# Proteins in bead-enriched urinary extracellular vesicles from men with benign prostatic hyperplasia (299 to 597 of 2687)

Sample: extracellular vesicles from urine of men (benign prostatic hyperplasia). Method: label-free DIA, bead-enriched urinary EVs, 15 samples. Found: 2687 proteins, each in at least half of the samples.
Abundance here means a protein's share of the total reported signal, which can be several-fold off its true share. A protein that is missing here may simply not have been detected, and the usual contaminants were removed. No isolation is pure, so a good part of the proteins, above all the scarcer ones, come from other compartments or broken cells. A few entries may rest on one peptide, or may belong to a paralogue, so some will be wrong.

gene	protein name	abundance (%)	found in
DAG1	Dystroglycan 1	0.026	15/15
NECTIN3	Nectin-3	0.026	15/15
AHCY	Adenosylhomocysteinase	0.025	15/15
BROX	BRO1 domain-containing protein BROX	0.025	15/15
IGHV1-69	Immunoglobulin heavy variable 1-69	0.025	15/15
A0AAG2TVE0	Ig-like domain-containing protein	0.025	15/15
MDH1	Malate dehydrogenase, cytoplasmic	0.025	15/15
GPD1	Glycerol-3-phosphate dehydrogenase [NAD(+)], cytoplasmic	0.025	15/15
F2	Prothrombin	0.025	15/15
ANXA11	Annexin A11	0.025	15/15
CD177	CD177 antigen	0.025	15/15
IGLV1-51	Immunoglobulin lambda variable 1-51	0.024	15/15
MEGF8	Multiple epidermal growth factor-like domains protein 8	0.024	15/15
DEFA3	Neutrophil defensin 3	0.024	15/15
IGHV3-49	Immunoglobulin heavy variable 3-49	0.024	15/15
GGT6	Glutathione hydrolase 6	0.024	14/15
NECTIN2	Nectin-2	0.024	15/15
PKM	Pyruvate kinase PKM	0.023	15/15
GLA	Alpha-galactosidase A	0.023	15/15
TMEM256	Transmembrane protein 256	0.023	15/15
SMR3B	Submaxillary gland androgen-regulated protein 3B	0.023	14/15
BCAM	Basal cell adhesion molecule	0.023	15/15
EPHA1	Ephrin type-A receptor 1	0.023	15/15
COL6A3	Collagen alpha-3(VI) chain	0.023	15/15
GP1BA	Platelet glycoprotein Ib alpha chain	0.023	15/15
H2AC4/H2AC11/H2AC7/…	Histone H2A type 1-B/E	0.023	15/15
MPST	3-mercaptopyruvate sulfurtransferase	0.022	15/15
SLC2A5	Solute carrier family 2, facilitated glucose transporter member 5	0.022	15/15
SLC3A2	Amino acid transporter heavy chain SLC3A2	0.022	15/15
AKR1A1	Aldo-keto reductase family 1 member A1	0.022	15/15
HSPA8	Heat shock cognate 71 kDa protein	0.022	15/15
TXN	Thioredoxin	0.022	15/15
ESAM	Endothelial cell-selective adhesion molecule	0.022	15/15
EFNB1	Ephrin-B1	0.022	15/15
AQP1	Aquaporin-1	0.022	15/15
CPQ	Carboxypeptidase Q	0.022	15/15
CDH13	Cadherin-13	0.021	15/15
A0A0G2JRQ6	Ig-like domain-containing protein	0.021	15/15
APOC3	Apolipoprotein C-III	0.021	15/15
SLC44A2	Choline transporter-like protein 2	0.021	15/15
IGKV1-8	Immunoglobulin kappa variable 1-8	0.021	15/15
TMPRSS2	Transmembrane protease serine 2	0.021	15/15
IGLV3-25	Immunoglobulin lambda variable 3-25	0.021	15/15
ANXA2	Annexin A2	0.021	15/15
FUCA2	Plasma alpha-L-fucosidase	0.02	15/15
CD33	Myeloid cell surface antigen CD33	0.02	15/15
CYSTM1	Cysteine-rich and transmembrane domain-containing protein 1	0.02	14/15
CD7	T-cell antigen CD7	0.02	15/15
ATP1B1	Sodium/potassium-transporting ATPase subunit beta-1	0.02	15/15
UPK2	Uroplakin-2	0.02	15/15
IGHV3OR16-12	Immunoglobulin heavy variable 3/OR16-12 (non-functional)	0.02	13/15
LGALS9	Galectin-9	0.02	15/15
SIRPA	Tyrosine-protein phosphatase non-receptor type substrate 1	0.02	15/15
PCDH1	Protocadherin-1	0.02	15/15
BGN	Biglycan	0.02	15/15
PRDX5	Peroxiredoxin-5, mitochondrial	0.019	15/15
PDCD6IP	Programmed cell death 6-interacting protein	0.019	15/15
EFEMP2	EGF-containing fibulin-like extracellular matrix protein 2	0.019	15/15
PI16	Peptidase inhibitor 16	0.019	15/15
FCGBP	IgGFc-binding protein	0.019	15/15
ACE	Angiotensin-converting enzyme	0.019	15/15
PDCD6	Programmed cell death protein 6	0.019	15/15
B4GALT1	Beta-1,4-galactosyltransferase 1	0.019	15/15
DDR1	Epithelial discoidin domain-containing receptor 1	0.019	15/15
RNASEK	Ribonuclease kappa	0.019	10/15
AGRN	Agrin	0.019	15/15
ARSA	Arylsulfatase A	0.019	15/15
SHMT1	Serine hydroxymethyltransferase, cytosolic	0.019	15/15
YWHAZ	14-3-3 protein zeta/delta	0.019	15/15
PRH1	Salivary acidic proline-rich phosphoprotein 1/2	0.019	15/15
LAMP2	Lysosome-associated membrane glycoprotein 2	0.019	15/15
LGALS3	Galectin-3	0.019	15/15
BTN2A1/BTN2A2	Butyrophilin subfamily 2 member A1	0.019	15/15
PCDH12	Protocadherin-12	0.019	15/15
YWHAB	14-3-3 protein beta/alpha	0.019	15/15
NHERF1	Na(+)/H(+) exchange regulatory cofactor NHE-RF1	0.019	15/15
CLMP	CXADR-like membrane protein	0.018	15/15
UFM1	Ubiquitin-fold modifier 1	0.018	14/15
AOC1	Diamine oxidase [copper-containing]	0.018	15/15
CLN5	Bis(monoacylglycero)phosphate synthase CLN5	0.018	15/15
COL1A1	Collagen alpha-1(I) chain	0.018	15/15
SLC44A4	Choline transporter-like protein 4	0.018	15/15
PRDX2	Peroxiredoxin-2	0.018	15/15
IGHV6-1	Immunoglobulin heavy variable 6-1	0.018	15/15
RHCG	Ammonium transporter Rh type C	0.018	13/15
HRG	Histidine-rich glycoprotein	0.018	15/15
ACTB	Actin, cytoplasmic 1	0.018	15/15
LCN2	Neutrophil gelatinase-associated lipocalin	0.018	15/15
IGLV1-40	Immunoglobulin lambda variable 1-40	0.018	15/15
GRN	Progranulin	0.018	15/15
ATP6AP2	Renin receptor	0.018	15/15
CD55	Complement decay-accelerating factor	0.018	15/15
IGFALS	Insulin-like growth factor-binding protein complex acid labile subunit	0.018	15/15
SGSH	N-sulphoglucosamine sulphohydrolase	0.017	15/15
IGHV4-34	Immunoglobulin heavy variable 4-34	0.017	15/15
CDH15	Cadherin-15	0.017	15/15
ANGPTL2	Angiopoietin-related protein 2	0.017	15/15
SCGB1A1	Uteroglobin	0.017	15/15
IGHV3OR15-7	Immunoglobulin heavy variable 3/OR15-7 (pseudogene)	0.017	15/15
IGHV5-10-1	Immunoglobulin heavy variable 5-10-1	0.017	15/15
SLITRK1	SLIT and NTRK-like protein 1	0.017	15/15
LAMP1	Lysosome-associated membrane glycoprotein 1	0.017	15/15
HMCN1	Hemicentin-1	0.017	15/15
COL18A1	Collagen alpha-1(XVIII) chain	0.017	15/15
CDC42	Cell division control protein 42 homolog	0.017	15/15
PPIC	Peptidyl-prolyl cis-trans isomerase C	0.017	15/15
SDC1	Syndecan-1	0.016	11/15
PSME1	Proteasome activator complex subunit 1	0.016	15/15
SELL	L-selectin	0.016	15/15
FAM151A	Protein FAM151A	0.016	15/15
STOM	Stomatin	0.016	15/15
IDH2	Isocitrate dehydrogenase [NADP], mitochondrial	0.016	15/15
CLIC1	Chloride intracellular channel protein 1	0.016	15/15
GSTA2	Glutathione S-transferase A2	0.016	15/15
PPIB	Peptidyl-prolyl cis-trans isomerase B	0.016	15/15
PVR	Poliovirus receptor	0.016	15/15
VDAC1	Non-selective voltage-gated ion channel VDAC1	0.016	15/15
HYAL1	Hyaluronidase-1	0.016	15/15
ASS1	Argininosuccinate synthase	0.016	15/15
SELENBP1	Methanethiol oxidase	0.016	15/15
KHK	Ketohexokinase	0.016	15/15
LY6D	Lymphocyte antigen 6D	0.016	15/15
MMP7	Matrilysin	0.016	15/15
FZD8	Frizzled-8	0.016	15/15
GPC4	Glypican-4	0.016	15/15
GDF15	Growth/differentiation factor 15	0.016	15/15
ENDOD1	Endonuclease domain-containing 1 protein	0.016	15/15
ALDH9A1	4-trimethylaminobutyraldehyde dehydrogenase	0.016	15/15
C1S	Complement C1s subcomponent	0.015	15/15
IGHV2-70D	Immunoglobulin heavy variable 2-70D	0.015	15/15
PAM	Peptidyl-glycine alpha-amidating monooxygenase	0.015	15/15
EIF6	Eukaryotic translation initiation factor 6	0.015	15/15
IDH1	Isocitrate dehydrogenase [NADP] cytoplasmic	0.015	15/15
LYZ	Lysozyme C	0.015	15/15
IGHV5-51	Immunoglobulin heavy variable 5-51	0.015	15/15
VPS4B	Vacuolar protein sorting-associated protein 4B	0.015	15/15
IGLV1-44	Immunoglobulin lambda variable 1-44	0.015	15/15
MGAM	Maltase-glucoamylase	0.015	15/15
AKR1B1	Aldo-keto reductase family 1 member B1	0.015	15/15
OLR1	Oxidized low-density lipoprotein receptor 1	0.015	15/15
CNTFR	Ciliary neurotrophic factor receptor subunit alpha	0.015	15/15
CHL1	Neural cell adhesion molecule L1-like protein	0.015	15/15
ENO3	Beta-enolase	0.015	15/15
CPM	Carboxypeptidase M	0.015	15/15
CAP1	Adenylyl cyclase-associated protein 1	0.015	15/15
IGLV3-10	Immunoglobulin lambda variable 3-10	0.015	15/15
RNASE6	Ribonuclease K6	0.015	15/15
KLK11	Kallikrein-11	0.015	15/15
PROM2	Prominin-2	0.015	15/15
FGFR1	Fibroblast growth factor receptor 1	0.015	15/15
MELTF	Melanotransferrin	0.015	15/15
TNXB	Tenascin-X	0.015	15/15
PRSS8	Prostasin	0.015	15/15
KRT19	Keratin, type I cytoskeletal 19	0.014	15/15
CKB	Creatine kinase B-type	0.014	15/15
CMBL	Carboxymethylenebutenolidase homolog	0.014	15/15
ATRN	Attractin	0.014	15/15
ARSB	Arylsulfatase B	0.014	15/15
PTGR1	Prostaglandin reductase 1	0.014	15/15
BDH2	Dehydrogenase/reductase SDR family member 6	0.014	15/15
CRTAC1	Cartilage acidic protein 1	0.014	15/15
COTL1	Coactosin-like protein	0.014	15/15
CBR1	Carbonyl reductase [NADPH] 1	0.014	15/15
PGAM1	Phosphoglycerate mutase 1	0.014	15/15
TGOLN2	Trans-Golgi network integral membrane protein 2	0.014	15/15
IL1RAP	Interleukin-1 receptor accessory protein	0.014	15/15
GNB2	Guanine nucleotide-binding protein G(I)/G(S)/G(T) subunit beta-2	0.014	14/15
TUBB4B	Tubulin beta-4B chain	0.014	15/15
PLBD2	Putative phospholipase B-like 2	0.014	15/15
CRYL1	Lambda-crystallin homolog	0.014	15/15
SMPDL3B	Acid sphingomyelinase-like phosphodiesterase 3b	0.014	15/15
HSPA2	Heat shock-related 70 kDa protein 2	0.014	15/15
GSTM3	Glutathione S-transferase Mu 3	0.014	15/15
CD248	Endosialin	0.014	15/15
ZG16B	Pancreatic adenocarcinoma up-regulated factor	0.013	15/15
CD44	CD44 antigen	0.013	15/15
LEAP2	Liver-expressed antimicrobial peptide 2	0.013	15/15
QPRT	Nicotinate-nucleotide pyrophosphorylase [carboxylating]	0.013	15/15
MAN2B1	Lysosomal alpha-mannosidase	0.013	15/15
NBL1	Neuroblastoma suppressor of tumorigenicity 1	0.013	15/15
NAXE	NAD(P)H-hydrate epimerase	0.013	15/15
COL4A5	Collagen alpha-5(IV) chain	0.013	15/15
PDZK1	Na(+)/H(+) exchange regulatory cofactor NHE-RF3	0.013	15/15
COL4A1	Collagen alpha-1(IV) chain	0.013	15/15
PRDX6	Peroxiredoxin-6	0.013	15/15
ICAM2	Intercellular adhesion molecule 2	0.013	15/15
MB	Myoglobin	0.013	15/15
SOD1	Superoxide dismutase [Cu-Zn]	0.013	15/15
ERCC6L	DNA excision repair protein ERCC-6-like	0.013	14/15
ST3GAL6	Type 2 lactosamine alpha-2,3-sialyltransferase	0.013	15/15
COL3A1	Collagen alpha-1(III) chain	0.013	15/15
APP	Amyloid-beta precursor protein	0.013	15/15
IGHV3-64D	Immunoglobulin heavy variable 3-64D	0.013	13/15
PDZK1IP1	PDZK1-interacting protein 1	0.013	15/15
PARK7	Parkinson disease protein 7	0.013	15/15
POTEKP	Putative beta-actin-like protein 3	0.013	14/15
ITIH1	Inter-alpha-trypsin inhibitor heavy chain H1	0.013	15/15
SPINT1	Kunitz-type protease inhibitor 1	0.013	15/15
H2BC12/H2BC12L/H2BC5/…	Histone H2B type 1-K	0.013	15/15
GDI2	Rab GDP dissociation inhibitor beta	0.013	15/15
TXNDC5	Thioredoxin domain-containing protein 5	0.012	15/15
EPHB3	Ephrin type-B receptor 3	0.012	15/15
FTCD	Formimidoyltransferase-cyclodeaminase	0.012	15/15
SMPD1	Sphingomyelin phosphodiesterase	0.012	14/15
GOT1	Aspartate aminotransferase, cytoplasmic	0.012	15/15
PCDHGC3	Protocadherin gamma-C3	0.012	15/15
SCPEP1	Retinoid-inducible serine carboxypeptidase	0.012	15/15
OSCAR	Osteoclast-associated immunoglobulin-like receptor	0.012	14/15
FRMPD1	FERM and PDZ domain-containing protein 1	0.012	14/15
PRR4	Proline-rich protein 4	0.012	14/15
CA4	Carbonic anhydrase 4	0.012	15/15
A0AAG2SXZ4	Ig-like domain-containing protein	0.012	15/15
CETP	Cholesteryl ester transfer protein	0.012	15/15
THBS1	Thrombospondin-1	0.012	15/15
ALDH1A1	Aldehyde dehydrogenase 1A1	0.012	15/15
MT1H	Metallothionein-1H	0.012	15/15
IGHV3-35	Probable non-functional immunoglobulin heavy variable 3-35	0.012	15/15
MSLN	Mesothelin	0.012	15/15
LYVE1	Lymphatic vessel endothelial hyaluronic acid receptor 1	0.012	15/15
CD27	CD27 antigen	0.012	15/15
LCP1	Plastin-2	0.012	15/15
PGC	Gastricsin	0.011	15/15
IGKJ1	Immunoglobulin kappa joining 1	0.011	15/15
HGFAC	Hepatocyte growth factor activator serine protease	0.011	15/15
NME2	Nucleoside diphosphate kinase B	0.011	15/15
CD300LF	CMRF35-like molecule 1	0.011	15/15
GLG1	Golgi apparatus protein 1	0.011	15/15
FCN2	Ficolin-2	0.011	15/15
ADGRG1	Adhesion G-protein coupled receptor G1	0.011	15/15
RAB7A	Ras-related protein Rab-7a	0.011	15/15
DDT	D-dopachrome decarboxylase	0.011	15/15
NPC2	NPC intracellular cholesterol transporter 2	0.011	15/15
MMP2	72 kDa type IV collagenase	0.011	15/15
CFHR3	Complement factor H-related protein 3	0.011	15/15
EPHB6	Ephrin type-B receptor 6	0.011	15/15
DSTN	Destrin	0.011	15/15
SERPINI1	Neuroserpin	0.011	15/15
CLEC4G	C-type lectin domain family 4 member G	0.011	15/15
C16orf89	UPF0764 protein C16orf89	0.011	15/15
CAPG	Macrophage-capping protein	0.011	15/15
CFD	Complement factor D	0.011	15/15
IGLC7	Immunoglobulin lambda constant 7	0.011	15/15
LILRB4	Leukocyte immunoglobulin-like receptor subfamily B member 4	0.011	15/15
SRI	Sorcin	0.011	14/15
CLTRN	Collectrin	0.011	15/15
ATP1A1	Sodium/potassium-transporting ATPase subunit alpha-1	0.011	15/15
LSAMP	Limbic system-associated membrane protein	0.011	15/15
NECTIN4	Nectin-4	0.011	15/15
L1CAM	Neural cell adhesion molecule L1	0.011	15/15
RDX	Radixin	0.011	15/15
TFF3	Trefoil factor 3	0.011	15/15
IGLV2-14	Immunoglobulin lambda variable 2-14	0.011	15/15
IGLV5-45	Immunoglobulin lambda variable 5-45	0.011	14/15
IGFBP3	Insulin-like growth factor-binding protein 3	0.011	15/15
CST6	Cystatin-M	0.011	15/15
CRYAB	Alpha-crystallin B chain	0.011	15/15
FBLN5	Fibulin-5	0.011	15/15
HPD	4-hydroxyphenylpyruvate dioxygenase	0.011	15/15
SELENOP	Selenoprotein P	0.011	15/15
PTPRS	Receptor-type tyrosine-protein phosphatase S	0.011	15/15
CHMP5	Charged multivesicular body protein 5	0.011	15/15
NIT2	Omega-amidase NIT2	0.01	15/15
MGP	Matrix Gla protein	0.01	14/15
MADCAM1	Mucosal addressin cell adhesion molecule 1	0.01	14/15
ANXA13	Annexin A13	0.01	15/15
IGKV1-16	Immunoglobulin kappa variable 1-16	0.01	15/15
ALDH1L1	Cytosolic 10-formyltetrahydrofolate dehydrogenase	0.01	15/15
CANX	Calnexin	0.01	15/15
IGKV1-12/IGKV1D-12	Immunoglobulin kappa variable 1-12	0.01	15/15
MAPK1IP1L	MAPK-interacting and spindle-stabilizing protein-like	0.01	15/15
PNP	Purine nucleoside phosphorylase	0.01	15/15
NTM	Neurotrimin	0.01	15/15
CXCL12	Stromal cell-derived factor 1	0.01	15/15
RAC1	Ras-related C3 botulinum toxin substrate 1	0.01	15/15
HPGD	15-hydroxyprostaglandin dehydrogenase [NAD(+)]	0.01	15/15
MYOC	Myocilin	0.01	15/15
CDHR5	Cadherin-related family member 5	0.0099	15/15
FGL2	Fibroleukin	0.0099	15/15
LBP	Lipopolysaccharide-binding protein	0.0099	15/15
GSTM2	Glutathione S-transferase Mu 2	0.0099	15/15
ARF3/ARF1	ADP-ribosylation factor 3	0.0099	15/15
PPA1	Inorganic pyrophosphatase	0.0099	15/15
PCK1	Phosphoenolpyruvate carboxykinase, cytosolic [GTP]	0.0099	15/15
IGKV3-7	Probable non-functional immunoglobulin kappa variable 3-7	0.0098	13/15
ADARB1	Double-stranded RNA-specific editase 1	0.0098	14/15
SH3BGRL3	SH3 domain-binding glutamic acid-rich-like protein 3	0.0098	15/15
CNDP1	Beta-Ala-His dipeptidase	0.0098	15/15
PCSK1N	ProSAAS	0.0098	14/15
PDCD1LG2	Programmed cell death 1 ligand 2	0.0098	15/15
RAB11B	Ras-related protein Rab-11B	0.0098	15/15
CRIM1	Cysteine-rich motor neuron 1 protein	0.0098	15/15
TMBIM1	Protein lifeguard 3	0.0097	14/15
MSN	Moesin	0.0097	15/15
KRT8	Keratin, type II cytoskeletal 8	0.0097	15/15
CD81	CD81 antigen	0.0097	15/15
IGKV1-39/IGKV1D-39	Immunoglobulin kappa variable 1-39	0.0096	15/15
GAS6	Growth arrest-specific protein 6	0.0096	15/15
LILRA5	Leukocyte immunoglobulin-like receptor subfamily A member 5	0.0096	15/15
CRISPLD2	Cysteine-rich secretory protein LCCL domain-containing 2	0.0096	15/15